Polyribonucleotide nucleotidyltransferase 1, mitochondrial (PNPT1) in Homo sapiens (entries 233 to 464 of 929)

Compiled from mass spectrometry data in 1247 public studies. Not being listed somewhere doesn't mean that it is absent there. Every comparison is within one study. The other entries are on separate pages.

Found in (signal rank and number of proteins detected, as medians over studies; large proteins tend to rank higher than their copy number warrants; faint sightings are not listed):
• Ramos cells  no. 920 of 4500 (5 studies, 500 to 1700)
• NUGC cells  no. 650 of 2200 (1 study)
• temporal artery  no. 890 of 4200 (1 study)
• PL-21 cells  no. 1000 of 5700 (1 study)
• KM12C cells  no. 1100 of 6800 (1 study)
• COR-L24 cells  no. 1300 of 8500 (1 study)
• HLE-B3 cells  no. 950 of 4600 (1 study)
• left ventricle  no. 990 of 5000 (5 studies, 630 to 1800)
• MOLM-13 cells  no. 970 of 4800 (4 studies, 920 to 1300)
• RS4;11 cells  no. 1100 of 5800 (1 study)
• fibroblasts (Homo sapiens with Murine respirovirus)  no. 1200 of 7300 (1 study)
• SK-N-SH cells (Homo sapiens with Japanese encephalitis virus)  no. 800 of 3200 (1 study)
• HUVEC  no. 1100 of 6300 (6 studies, 750 to 2200)
• MM.1S cells  no. 1100 of 5600 (8 studies, middle half 880 to 1400)
• OCI-AML2 cells  no. 1000 of 5200 (2 studies, 730 to 1300)
• MCF10A cells  no. 960 of 4500 (10 studies, middle half 740 to 1100)
• HEK293 cells  no. 1100 of 5900 (49 studies, middle half 830 to 1400)
• Huh7 cells  no. 1200 of 7300 (10 studies, middle half 890 to 1800)
• BT-20 cells  no. 1100 of 6000 (2 studies, 620 to 1600)
• UT-7 cells  no. 1100 of 5900 (1 study)
• LNCaP cells  no. 1000 of 5000 (8 studies, middle half 820 to 1100)
• QBI-293 cells  no. 1200 of 7000 (1 study)
• iPSC-derived retinal pigment epithelium  no. 1300 of 7600 (1 study)
• breast cell lines  no. 700 of 2300 (1 study)
• adrenal gland  no. 1200 of 6900 (2 studies, 840 to 1600)
• BT-474 cells  no. 1100 of 5800 (4 studies, 480 to 1800)
• Panc-1 cells  no. 1100 of 5300 (9 studies, middle half 780 to 1100)
• HSC-6 cells  no. 830 of 3200 (1 study)
• CuFi-5 cells  no. 890 of 3700 (1 study)
• H4 cells  no. 1000 of 5100 (1 study)
• 1BR3-hTERT cells  no. 1300 of 7400 (1 study)
• MEG-01 cells  no. 1300 of 7300 (2 studies, 1100 to 1400)
• fibroblasts  no. 1200 of 6800 (5 studies, 980 to 2300)
• EA.hy926 cells  no. 1300 of 7900 (2 studies, 1300 to 1400)
• THP-1 cells  no. 990 of 4400 (19 studies, middle half 700 to 1300)
• A549-ACE2 cells (Homo sapiens with Severe acute respiratory syndrome coronavirus 2)  no. 1100 of 5700 (3 studies, 430 to 2200)
• A549-ACE2 cells  no. 1100 of 5700 (3 studies, 400 to 2200)
• HPNE cells  no. 1000 of 4900 (1 study)
• ACHN cells  no. 880 of 3400 (1 study)
• CD4+ T cells  no. 1300 of 7700 (3 studies, 1100 to 3600)
• imBMEP-A cells  no. 900 of 3500 (1 study)
• A-498 cells  no. 1100 of 5300 (2 studies)
• EOL-1 cells  no. 1200 of 5900 (1 study)
• A431 cells  no. 1200 of 6200 (4 studies, 600 to 1600)
• KURAMOCHI cells  no. 1100 of 5100 (1 study)
• mesangial cells  no. 1300 of 6800 (1 study)
• DAOY cells  no. 1200 of 5900 (2 studies, 820 to 1600)
• UPMD2 cells  no. 870 of 3200 (1 study)
• WaGa cells (Homo sapiens with Merkel cell polyomavirus)  no. 1000 of 4200 (1 study)
• enteroids  no. 1200 of 6300 (1 study)
• SW48 cells  no. 900 of 3400 (1 study)
• HEK293T cells  no. 1100 of 5300 (45 studies, middle half 820 to 1400)
• SNU-387 cells  no. 1200 of 6300 (2 studies, 180 to 2300)
• placenta barrier model  no. 1300 of 7000 (1 study)
• MKN cells  no. 740 of 2200 (1 study)
• N/TERT keratinocytes  no. 1100 of 4700 (1 study)
• midbrain organoids  no. 1200 of 6300 (1 study)
• MO3.13 cells  no. 780 of 2400 (2 studies, 670 to 880)
• Mono-Mac-6 cells  no. 1200 of 6000 (1 study)
• OCI-AML5 cells  no. 1200 of 5900 (1 study)
• SK-N-SH cells (Homo sapiens with West Nile virus)  no. 900 of 3200 (1 study)
• heart left ventricle  no. 1000 of 4300 (4 studies, 540 to 1500)
• HPAC cells  no. 1000 of 4300 (2 studies, 970 to 1100)
• induced pluripotent stem cells  no. 1400 of 7200 (19 studies, middle half 1100 to 1800)
• bone marrow plasma cells  no. 1100 of 4900 (2 studies, 700 to 1600)
• Ewing sarcoma xenograft tumors (Homo sapiens with Mus musculus)  no. 1200 of 5600 (1 study)
• HaCaT cells  no. 1100 of 4900 (6 studies, 430 to 1300)
• heart  no. 950 of 3500 (4 studies, 710 to 1900)
• osteoblasts  no. 1400 of 7100 (1 study)
• SK-N-SH cells  no. 930 of 3300 (1 study)
• HFFF2 cells  no. 1300 of 6700 (1 study)
• Caco-2 cells  no. 1100 of 4900 (6 studies, 360 to 2400)
• A1847 cells  no. 1100 of 4400 (1 study)
• SET-2 cells  no. 1300 of 5900 (1 study)
• myospheres  no. 820 of 2500 (1 study)
• HFFF-TERT fibroblasts (Homo sapiens with human cytomegalovirus)  no. 1300 of 5800 (1 study)
• MCF-7 cells  no. 1100 of 4600 (31 studies, middle half 880 to 1400)
• SEM cells  no. 1500 of 8100 (1 study)
• VCaP cells  no. 1300 of 6300 (2 studies, 900 to 1700)
• SK-MEL-147 cells  no. 1500 of 8000 (1 study)
• AGS cells  no. 1200 of 5300 (3 studies, 1100 to 1400)
• tumor  no. 1300 of 6200 (1 study)
• ERα-CALUX cells  no. 1200 of 4700 (1 study)
• BLM cells  no. 1500 of 7700 (1 study)
• A549 cells (Homo sapiens with Severe acute respiratory syndrome coronavirus 2)  no. 1100 of 4100 (4 studies, 690 to 2200)
• H1792 cells  no. 910 of 2900 (1 study)
• PEER cells  no. 990 of 3400 (1 study)
• intrahepatic cholangiocarcinoma cell lines  no. 880 of 2700 (1 study)
• ML-2 cells  no. 1300 of 5800 (1 study)
• HMy2.C1R cells  no. 1500 of 7700 (1 study)
• OV81.2 cells  no. 1500 of 7200 (1 study)
• medulloblastoma tumor  no. 1600 of 8300 (1 study)
• renal proximal tubular epithelial cells  no. 1500 of 7500 (1 study)
• differentiated neurons  no. 980 of 3200 (1 study)
• SQ20B cells  no. 980 of 3200 (1 study)
• ABC-1 cells  no. 1000 of 3300 (1 study)
• aortic smooth muscle cells  no. 1300 of 5300 (1 study)
• patient-derived tumoroids  no. 1400 of 6600 (1 study)
• pluripotent stem cells  no. 1300 of 5600 (1 study)
• iPSC-derived cardiomyocytes  no. 1400 of 6100 (6 studies, 1000 to 2000)
• KG-1a cells  no. 1400 of 6000 (1 study)
• right ventricle myocardium  no. 900 of 2600 (1 study)
• cancer-associated fibroblasts  no. 1400 of 6700 (2 studies, 1300 to 1600)
• adipocytes  no. 1100 of 3700 (2 studies, 900 to 1300)
• MOLT-4 cells  no. 1300 of 5600 (2 studies, 1200 to 1500)
• SCC-25 cells  no. 1000 of 3300 (1 study)
• PL45 cells  no. 890 of 2500 (1 study)
• DKFZ-BT66 cells  no. 1300 of 5700 (1 study)
• OVSAHO cells  no. 1300 of 5000 (1 study)
• CD4+CCR6+ T cells  no. 1300 of 5000 (1 study)
• HEK293 Flp-In cells  no. 1600 of 8400 (1 study)
• peripheral blood mononuclear cells  no. 1400 of 6100 (4 studies, 650 to 3500)
• Jurkat cells  no. 1400 of 6200 (17 studies, middle half 1100 to 1500)
• A375R cells  no. 1400 of 5600 (1 study)
• ECRF24 cells  no. 1000 of 3300 (1 study)
• pancreatic ductal adenocarcinoma cells  no. 690 of 1400 (1 study)
• renal proximal tubular epithelial cells (Homo sapiens with BK polyomavirus)  no. 1600 of 7500 (1 study)
• MNT-1 cells  no. 1400 of 5800 (2 studies, 1300 to 1500)
• medulloblastoma  no. 1600 of 7700 (2 studies, 1500 to 1700)
• T2 cells  no. 1200 of 4700 (1 study)
• Mast97 cells  no. 1700 of 8700 (1 study)
• SUIT-2.028 cells  no. 760 of 1700 (1 study)
• bone marrow mesenchymal stem cells  no. 1400 of 5500 (2 studies, 1000 to 1700)
• foreskin fibroblasts  no. 1300 of 5100 (2 studies, 870 to 1700)
• interventricular septum  no. 1400 of 5400 (1 study)
• BT40 cells  no. 1200 of 4600 (1 study)
• memory T cells  no. 1400 of 5500 (1 study)
• Expi293F cells  no. 1100 of 3400 (1 study)
• HEK293T cells (Homo sapiens with Human immunodeficiency virus 1)  no. 520 of 800 (1 study)
• MOLT-16 cells  no. 1100 of 3400 (1 study)
• neuroblastoma cells  no. 1100 of 3800 (1 study)
• GAMG cells  no. 1600 of 7000 (2 studies, 1200 to 1900)
• HCT116 cells  no. 1400 of 5300 (33 studies, middle half 920 to 1500)
• KCNR cells  no. 1700 of 8700 (1 study)
• HPB-ALL cells  no. 1100 of 3200 (1 study)
• HFFF-TERT fibroblasts (Homo sapiens with Vaccinia virus)  no. 1600 of 6900 (2 studies, 1400 to 1700)
• astrocytes  no. 1300 of 4800 (2 studies, 660 to 1900)
• colorectal cancer organoids  no. 1500 of 6200 (3 studies, 570 to 2600)
• Burkitt lymphoma tumor  no. 1300 of 4900 (1 study)
• naive T cells  no. 1400 of 5400 (1 study)
• U-87 MG cells  no. 1600 of 7400 (3 studies, 1200 to 2400)
• liver sinusoidal endothelial cells  no. 1600 of 6800 (1 study)
• myocardium  no. 1000 of 2800 (1 study)
• SUP-T1 cells  no. 1100 of 3100 (1 study)
• HFFF-TERT fibroblasts  no. 1600 of 6900 (2 studies, 1500 to 1700)
• induced neurons  no. 1400 of 5900 (5 studies, 550 to 2100)
• U937 cells  no. 1400 of 5400 (6 studies, 1200 to 2200)
• H9 embryonic stem cells  no. 1300 of 4600 (1 study)
• Merkel cell carcinoma xenograft tumor (Homo sapiens with Mus musculus)  no. 2000 of 11000 (1 study)
• LOUCY cells  no. 1100 of 3600 (1 study)
• PANC-1 and stellate cell co-culture  no. 890 of 2200 (1 study)
• pancreatic islets  no. 1400 of 5800 (2 studies, 1000 to 1900)
• LX-2 cells  no. 1600 of 7300 (2 studies, 1500 to 1700)
• LPS141 cells  no. 1500 of 6600 (1 study)
• THP-1 macrophages  no. 1300 of 4800 (8 studies, middle half 1100 to 1400)
• pancreatic duct-like organoids  no. 1400 of 5200 (2 studies, 1300 to 1400)
• JSQ-3 cells  no. 1100 of 3300 (1 study)
• CCRF-CEM cells  no. 1200 of 3600 (1 study)
• OE33 cells  no. 1300 of 4600 (2 studies, 910 to 1700)
• kidney cortex  no. 1300 of 4600 (2 studies, 940 to 1700)
• OE19 cells  no. 1100 of 3200 (1 study)
• iPSC-derived myoblasts  no. 1500 of 5700 (1 study)
• HFF-1 cells  no. 1600 of 7200 (2 studies, 1400 to 1800)
• trophectoderm-like cells  no. 1800 of 8600 (1 study)
• lung  no. 1700 of 7300 (4 studies, 830 to 3000)
• OVCAR-8 cells  no. 1500 of 6000 (3 studies, 730 to 2200)
• iPSC-derived neuronal cells  no. 1700 of 7600 (1 study)
• ES-2 cells  no. 1300 of 4800 (1 study)
• prostate cancer organoids  no. 1600 of 7100 (1 study)
• Caki-1 cells  no. 1100 of 3400 (1 study)
• H226 cells  no. 1100 of 3100 (1 study)
• CaOV3 cells  no. 1400 of 5000 (1 study)
• NCI-H2030 cells  no. 1500 of 5600 (2 studies, 1100 to 1800)
• C1R cells  no. 920 of 2200 (1 study)
• chronic lymphocytic leukemia cells  no. 1200 of 3800 (3 studies, 1200 to 2000)
• AC16 cells  no. 1600 of 6500 (2 studies, 1300 to 1800)
• brain microvascular endothelial cells  no. 1400 of 4900 (5 studies, 1100 to 1900)
• neural progenitor cells  no. 1700 of 7300 (3 studies, 1400 to 3500)
• H1944 cells  no. 1000 of 2700 (1 study)
• liver metastasis  no. 1600 of 7000 (1 study)
• kidney  no. 1200 of 3900 (5 studies, 960 to 1900)
• colorectal tumor  no. 1200 of 4000 (5 studies, 1100 to 1900)
• glioblastoma cells  no. 1600 of 6400 (5 studies, 690 to 4100)
• P12-ICHIKAWA cells  no. 1100 of 3300 (1 study)
• OCI-AML3 cells  no. 1300 of 4300 (3 studies, 710 to 1600)
• JHOC-5 cells  no. 1600 of 6900 (2 studies, 1500 to 1800)
• HPAF-II cells  no. 1000 of 2700 (3 studies, 760 to 1400)
• adrenal medulla  no. 980 of 2400 (1 study)
• HEK293T cells (Homo sapiens with Human immunodeficiency virus 2)  no. 570 of 820 (1 study)
• primary hepatocytes  no. 1500 of 5400 (2 studies, 1400 to 1500)
• neural stem cells  no. 1800 of 8400 (2 studies, 1600 to 2000)
• MDA-MB-231 cells  no. 1400 of 4800 (32 studies, middle half 1100 to 1700)
• umbilical vein endothelial cells  no. 1500 of 5600 (4 studies, 1000 to 1900)
• MUTZ-3 cells  no. 1300 of 4200 (1 study)
• SH-SY5Y cells  no. 1800 of 7500 (13 studies, middle half 1100 to 2000)
• differentiated neural progenitor cells  no. 1600 of 5900 (1 study)
• B cells  no. 1400 of 4900 (2 studies, 920 to 1900)
• aortic endothelial cells  no. 1600 of 6100 (2 studies, 1200 to 2000)
• exocrine pancreas  no. 1600 of 5800 (2 studies, 1200 to 1900)
• C-28/I2 cells  no. 1300 of 3800 (1 study)
• ovarian tumor  no. 1800 of 7300 (3 studies, 1100 to 2100)
• C3A cells  no. 1200 of 3400 (1 study)
• T cells  no. 1400 of 4400 (5 studies, 1200 to 2100)
• IMR-32 cells  no. 1200 of 3200 (1 study)
• limbal epithelial stem cells  no. 1300 of 4100 (1 study)
• skeletal muscle myotubes  no. 1200 of 3300 (1 study)
• NIH:OVCAR-3 cells  no. 1500 of 4900 (1 study)
• AML blasts  no. 1600 of 5800 (2 studies, 1000 to 2200)
• left ventricle myocardium  no. 1100 of 2700 (2 studies, 700 to 1500)
• hepatic stellate cells  no. 1700 of 6400 (1 study)
• HBEC3-KT cells  no. 1400 of 4600 (1 study)
• organotypic epidermis  no. 1700 of 6700 (1 study)
• H441 cells  no. 1800 of 7600 (3 studies, 1600 to 2900)
• iPSC-derived neurons  no. 1700 of 6800 (6 studies, 870 to 2200)
• brainstem organoids  no. 1200 of 3000 (1 study)
• cholangiocytes  no. 1800 of 7500 (1 study)
• hematopoietic stem cells  no. 1200 of 3500 (1 study)
• Caki-2 cells  no. 1200 of 3300 (1 study)
• WM-266-4 cells  no. 1100 of 2500 (1 study)
• breast tumor  no. 1400 of 4400 (6 studies, 600 to 2200)
• OCI cells  no. 1100 of 2900 (1 study)
• CD8+ CAR-T cells  no. 1700 of 6400 (1 study)
• jejunal enterocytes  no. 1700 of 6200 (1 study)
• ovarian carcinoma  no. 1400 of 4400 (1 study)
• HPDE cells  no. 1100 of 2500 (1 study)
• AML cells  no. 1600 of 5800 (4 studies, 250 to 2000)
• ChiPS4 cells  no. 1300 of 3900 (1 study)
• coronary artery endothelial cells  no. 1400 of 3900 (4 studies, 1000 to 1900)
• MAST109 cells  no. 2000 of 8700 (1 study)
• T47D cells  no. 1500 of 4800 (7 studies, 710 to 2600)
• IGROV1 cells  no. 1600 of 5200 (1 study)
• left atrial appendage  no. 1000 of 2200 (1 study)